## Proteins co-purifying with the MCP-MLLx3-HSF1 CRISPR activator versus unfused MCP in human HEK293T cells

The MS2 coat protein (MCP) binds hairpins in an engineered guide RNA and so brings fused activation domains to a gene targeted by dead Cas9. This construct joins three copies of an MLL activation domain to the HSF1 activation domain. It was FLAG-tagged and purified from HEK293T cells expressing dCas9 and a CXCR4-targeting guide, and compared with FLAG-tagged MCP without activation domains.

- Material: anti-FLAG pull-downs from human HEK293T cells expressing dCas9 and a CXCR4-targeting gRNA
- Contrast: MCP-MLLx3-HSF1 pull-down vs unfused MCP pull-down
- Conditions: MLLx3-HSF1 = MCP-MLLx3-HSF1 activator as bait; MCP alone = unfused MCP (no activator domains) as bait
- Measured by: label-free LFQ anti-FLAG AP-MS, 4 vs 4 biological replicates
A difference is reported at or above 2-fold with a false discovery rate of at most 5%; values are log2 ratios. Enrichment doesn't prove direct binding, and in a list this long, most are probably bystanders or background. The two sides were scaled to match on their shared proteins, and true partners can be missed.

Of 541 proteins compared, 164 were enriched.

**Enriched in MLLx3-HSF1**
- Myosin-9 (MYH9) — +7.4, q=7e-07
- Leucine-rich PPR motif-containing protein, mitochondrial (LRPPRC) — +6.4, q=4e-09
- Coatomer subunit alpha (COPA) — +5.9, q=4e-08
- Heat shock 70 kDa protein 4L (HSPA4L) — +5.7, q=3e-06
- Trifunctional enzyme subunit beta, mitochondrial (HADHB) — +4.8, q=6e-07
- Trifunctional enzyme subunit alpha, mitochondrial (HADHA) — +4.4, q=2e-05
- Heat shock protein 105 kDa (HSPH1) — +4.3, q=2e-06
- Cytoplasmic dynein 1 heavy chain 1 (DYNC1H1) — +4.2, q=2e-08
- Structural maintenance of chromosomes protein 3 (SMC3) — +4.2, q=1e-06
- Staphylococcal nuclease domain-containing protein 1 (SND1) — +4.0, q=2e-05
- Structural maintenance of chromosomes protein 1A (SMC1A) — +4.0, q=2e-06
- SWI/SNF-related matrix-associated actin-dependent regulator of chromatin subfamily A member 5 (SMARCA5) — +3.8, q=6e-07
- Chromodomain-helicase-DNA-binding protein 4 (CHD4) — +3.6, q=8e-07
- Non-selective voltage-gated ion channel VDAC2 (VDAC2) — +3.5, q=3e-06
- Focadhesin (FOCAD) — +3.4, q=2e-05
- Metastasis-associated protein MTA1 (MTA1) — +3.4, q=1e-05
- ATPase family AAA domain-containing protein 3B (ATAD3B) — +3.2, q=0.0005
- Band 4.1-like protein 2 (EPB41L2) — +3.2, q=1e-06
- Coatomer subunit beta' (COPB2) — +3.1, q=4e-07
- Myosin regulatory light chain 12A (MYL12A/MYL12B/MYL9) — +3.1, q=8e-07
- Metastasis-associated protein MTA2 (MTA2) — +3.1, q=0.0006
- Melanoma-associated antigen D2 (MAGED2) — +3.1, q=2e-06
- DnaJ homolog subfamily A member 2 (DNAJA2) — +3.0, q=1e-07
- Bifunctional methylenetetrahydrofolate dehydrogenase/cyclohydrolase, mitochondrial (MTHFD2) — +3.0, q=1e-09
- Myosin-10 (MYH10) — +3.0, q=4e-08
- Pre-mRNA-processing factor 6 (PRPF6) — +3.0, q=2e-07
- SURP and G-patch domain-containing protein 2 (SUGP2) — +2.9, q=4e-06
- MICOS complex subunit MIC60 (IMMT) — +2.9, q=3e-07
- Lamina-associated polypeptide 2, isoforms beta/gamma (TMPO) — +2.8, q=1e-05
- FACT complex subunit SPT16 (SUPT16H) — +2.8, q=6e-06
- Clathrin heavy chain 1 (CLTC) — +2.7, q=4e-07
- Eukaryotic translation initiation factor 3 subunit B (EIF3B) — +2.7, q=0.0001
- Myosin light polypeptide 6 (MYL6) — +2.6, q=3e-06
- Heat shock 70 kDa protein 1B (HSPA1B/HSPA1A) — +2.5, q=3e-09
- Heat shock cognate 71 kDa protein (HSPA8) — +2.5, q=8e-10
- Dolichyl-diphosphooligosaccharide--protein glycosyltransferase subunit 1 (RPN1) — +2.5, q=1e-06
- ADP/ATP translocase 2 (SLC25A5) — +2.5, q=3e-08
- Filamin-B (FLNB) — +2.5, q=4e-05
- Bcl-2-associated transcription factor 1 (BCLAF1) — +2.4, q=3e-07
- Cell death regulator Aven (AVEN) — +2.4, q=8e-05
- Thyroid hormone receptor-associated protein 3 (THRAP3) — +2.3, q=1e-06
- Kinesin light chain 1 (KLC1) — +2.3, q=8e-05
- Cell division cycle and apoptosis regulator protein 1 (CCAR1) — +2.3, q=4e-06
- Transcription intermediary factor 1-beta (TRIM28) — +2.3, q=0.007
- Prohibitin-2 (PHB2) — +2.2, q=2e-07
- Ribose-phosphate pyrophosphokinase 1 (PRPS1/PRPS2) — +2.2, q=8e-06
- SRA stem-loop-interacting RNA-binding protein, mitochondrial (SLIRP) — +2.2, q=4e-07
- Polymerase delta-interacting protein 3 (POLDIP3) — +2.2, q=0.0002
- Stress-70 protein, mitochondrial (HSPA9) — +2.0, q=1e-07
- Leucine--tRNA ligase, cytoplasmic (LARS1) — +2.0, q=8e-07
- DNA replication licensing factor MCM5 (MCM5) — +2.0, q=7e-06
- Fatty acid synthase (FASN) — +1.9, q=8e-05
- Protein arginine N-methyltransferase 1 (PRMT1) — +1.9, q=0.0001
- Isoleucine--tRNA ligase, cytoplasmic (IARS1) — +1.8, q=5e-06
- ADP/ATP translocase 3 (SLC25A6) — +1.8, q=3e-06
- ATP synthase F(1) complex subunit alpha, mitochondrial (ATP5F1A) — +1.7, q=4e-07
- DnaJ homolog subfamily A member 1 (DNAJA1) — +1.7, q=0.006
- Enhancer of rudimentary homolog (ERH) — +1.7, q=7e-06
- Transcription initiation factor TFIID subunit 4 (TAF4) — +1.7, q=0.0004
- Histone-binding protein RBBP7 (RBBP7) — +1.7, q=4e-05
- Tubulin alpha-1C chain (TUBA1C) — +1.6, q=0.0003
- Histone-binding protein RBBP4 (RBBP4) — +1.6, q=4e-08
- Catenin alpha-1 (CTNNA1) — +1.6, q=1e-05
- RuvB-like 2 (RUVBL2) — +1.6, q=1e-07
- General transcription factor II-I (GTF2I) — +1.6, q=2e-05
- Vacuolar protein sorting-associated protein 26A (VPS26A) — +1.6, q=0.0001
- RuvB-like 1 (RUVBL1) — +1.5, q=1e-07
- Actin, cytoplasmic 2 (ACTG1) — +1.5, q=1e-07
- 26S proteasome non-ATPase regulatory subunit 1 (PSMD1) — +1.5, q=0.0006
- Apoptosis-inducing factor 1, mitochondrial (AIFM1) — +1.5, q=4e-06
- ATP synthase F(1) complex subunit beta, mitochondrial (ATP5F1B) — +1.4, q=0.002
- Nuclear migration protein nudC (NUDC) — +1.4, q=4e-05
- Mitochondrial import inner membrane translocase subunit TIM50 (TIMM50) — +1.4, q=2e-05
- Tubulin beta-2B chain (TUBB2B) — +1.3, q=2e-06
- NF-kappa-B-repressing factor (NKRF) — +1.3, q=0.001
- Tubulin beta-6 chain (TUBB6) — +1.3, q=0.0008
- Vacuolar protein sorting-associated protein 35 (VPS35) — +1.3, q=8e-07
- Microtubule-associated protein 4 (MAP4) — +1.3, q=0.01
- Replication factor C subunit 3 (RFC3) — +1.3, q=0.0002
- Kinesin-1 heavy chain (KIF5B) — +1.3, q=0.0005
- Histone deacetylase 1 (HDAC1) — +1.3, q=8e-05
- Eukaryotic translation initiation factor 3 subunit I (EIF3I) — +1.3, q=2e-05
- Low molecular weight phosphotyrosine protein phosphatase (ACP1) — +1.3, q=3e-06
- 26S proteasome non-ATPase regulatory subunit 3 (PSMD3) — +1.2, q=1e-05
- ATP synthase peripheral stalk subunit OSCP, mitochondrial (ATP5PO) — +1.2, q=0.0002
- ATP synthase F(1) complex subunit gamma, mitochondrial (ATP5F1C) — +1.2, q=0.0002
- Eukaryotic translation initiation factor 3 subunit C (EIF3C/EIF3CL) — +1.2, q=1e-05
- Membrane-associated progesterone receptor component 1 (PGRMC1) — +1.2, q=2e-05
- Nuclear pore membrane glycoprotein 210 (NUP210) — +1.1, q=0.007
- S-phase kinase-associated protein 1 (SKP1) — +1.1, q=0.0004
- 26S proteasome regulatory subunit 7 (PSMC2) — +1.1, q=0.001
- 14-3-3 protein beta/alpha (YWHAB) — +1.1, q=0.0003
- 3-oxoacyl-[acyl-carrier-protein] synthase, mitochondrial (OXSM) — +1.1, q=0.002
- Lamin-B1 (LMNB1) — +1.1, q=7e-06
- Probable ATP-dependent RNA helicase DDX23 (DDX23) — +1.1, q=0.0002
- Vimentin (VIM) — +1.0, q=9e-06
- Splicing factor 3B subunit 6 (SF3B6) — +1.0, q=0.01

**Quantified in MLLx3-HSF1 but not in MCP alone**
- CREB-binding protein (CREBBP) — 4/4 replicates
- Transformation/transcription domain-associated protein (TRRAP) — 4/4 replicates
- Acyl-CoA dehydrogenase family member 11 (ACAD11) — 4/4 replicates
- E3 ubiquitin-protein ligase MYCBP2 (MYCBP2) — 4/4 replicates
- Histone acetyltransferase p300 (EP300) — 4/4 replicates
- Protein RRP5 homolog (PDCD11) — 4/4 replicates
- Ras GTPase-activating-like protein IQGAP1 (IQGAP1) — 4/4 replicates
- SWI/SNF-related matrix-associated actin-dependent regulator of chromatin subfamily A member 4 (SMARCA4) — 4/4 replicates
- Peroxisomal trans-2-enoyl-CoA reductase (PECR) — 4/4 replicates
- Reticulocalbin-2 (RCN2) — 4/4 replicates
- Electrogenic aspartate/glutamate antiporter SLC25A13, mitochondrial (SLC25A13) — 4/4 replicates
- DNA repair protein RAD50 (RAD50) — 4/4 replicates
- Unconventional myosin-VI (MYO6) — 4/4 replicates
- Extended synaptotagmin-2 (ESYT2) — 4/4 replicates
- Endoplasmic reticulum-Golgi intermediate compartment protein 1 (ERGIC1) — 4/4 replicates
- Ras GTPase-activating-like protein IQGAP2 (IQGAP2) — 4/4 replicates
- 2,4-dienoyl-CoA reductase [(3E)-enoyl-CoA-producing], mitochondrial (DECR1) — 4/4 replicates
- DNA topoisomerase 2-beta (TOP2B) — 4/4 replicates
- Aldehyde dehydrogenase family 3 member A2 (ALDH3A2) — 4/4 replicates
- Host cell factor 1 (HCFC1) — 4/4 replicates
- Protein flightless-1 homolog (FLII) — 4/4 replicates
- Insulin receptor substrate 4 (IRS4) — 4/4 replicates
- Parafibromin (CDC73) — 4/4 replicates
- ATP-dependent 6-phosphofructokinase, muscle type (PFKM) — 4/4 replicates
- Cytoskeleton-associated protein 5 (CKAP5) — 4/4 replicates
- Glutamine--fructose-6-phosphate aminotransferase [isomerizing] 1 (GFPT1) — 4/4 replicates
- Transcriptional repressor p66-alpha (GATAD2A) — 4/4 replicates
- Multifunctional protein CAD (CAD) — 4/4 replicates
- Solute carrier family 25 member 3 (SLC25A3) — 4/4 replicates
- Serine/threonine-protein phosphatase PGAM5, mitochondrial (PGAM5) — 4/4 replicates
- Sodium/potassium-transporting ATPase subunit alpha-1 (ATP1A1) — 4/4 replicates
- Keratin, type I cytoskeletal 18 (KRT18) — 4/4 replicates
- Pleiotropic regulator 1 (PLRG1) — 4/4 replicates
- Non-selective voltage-gated ion channel VDAC3 (VDAC3) — 4/4 replicates
- Nucleosome-remodeling factor subunit BPTF (BPTF) — 4/4 replicates
- Probable serine carboxypeptidase CPVL (CPVL) — 4/4 replicates
- Histone acetyltransferase KAT2A (KAT2A) — 4/4 replicates
- Hsp70-binding protein 1 (HSPBP1) — 4/4 replicates
- Unconventional myosin-Ic (MYO1C) — 4/4 replicates
- Transcription termination factor 2 (TTF2) — 4/4 replicates
- Enhancer of mRNA-decapping protein 3 (EDC3) — 4/4 replicates
- General transcription factor 3C polypeptide 1 (GTF3C1) — 4/4 replicates
- Rho guanine nucleotide exchange factor 7 (ARHGEF7) — 4/4 replicates
- Eukaryotic translation initiation factor 3 subunit G (EIF3G) — 4/4 replicates
- Methyl-CpG-binding domain protein 3 (MBD3) — 4/4 replicates
- Keratin, type II cytoskeletal 8 (KRT8) — 4/4 replicates
- DnaJ homolog subfamily A member 3, mitochondrial (DNAJA3) — 4/4 replicates
- Actin-related protein 2/3 complex subunit 3 (ARPC3) — 4/4 replicates
- Coiled-coil and C2 domain-containing protein 1A (CC2D1A) — 4/4 replicates
- Sphingosine-1-phosphate lyase 1 (SGPL1) — 4/4 replicates
- Mitochondrial glutamate carrier 1 (SLC25A22/SLC25A18) — 4/4 replicates
- DNA-directed RNA polymerase, mitochondrial (POLRMT) — 4/4 replicates
- Transducin beta-like protein 2 (TBL2) — 4/4 replicates
- Citrate synthase, mitochondrial (CS) — 4/4 replicates
- Methionine--tRNA ligase, cytoplasmic (MARS1) — 4/4 replicates
- YTH domain-containing family protein 2 (YTHDF2) — 4/4 replicates
- Glutamate dehydrogenase 1, mitochondrial (GLUD1/GLUD2) — 4/4 replicates
- Transcriptional repressor p66-beta (GATAD2B) — 4/4 replicates
- Structural maintenance of chromosomes protein 2 (SMC2) — 4/4 replicates
- FAS-associated factor 2 (FAF2) — 4/4 replicates
- Mitochondrial 2-oxoglutarate/malate carrier protein (SLC25A11) — 4/4 replicates
- Transcription elongation factor SPT5 (SUPT5H) — 4/4 replicates
- AP-3 complex subunit beta-1 (AP3B1) — 4/4 replicates
- ATP synthase peripheral stalk subunit b, mitochondrial (ATP5PB) — 4/4 replicates
- Complex I assembly factor ACAD9, mitochondrial (ACAD9) — 4/4 replicates
- THO complex subunit 2 (THOC2) — 4/4 replicates
- F-box/SPRY domain-containing protein 1 (FBXO45) — 4/4 replicates

CREBBP, EP300, TRRAP and SMARCA4 were detected only with this bait, in line with the ability of MLL and HSF1 activation domains to recruit coactivators. Mitochondrial trifunctional enzyme subunits HADHA and HADHB, LRPPRC and myosin-9 were strongly enriched. These proteins often appear as background in FLAG pull-downs.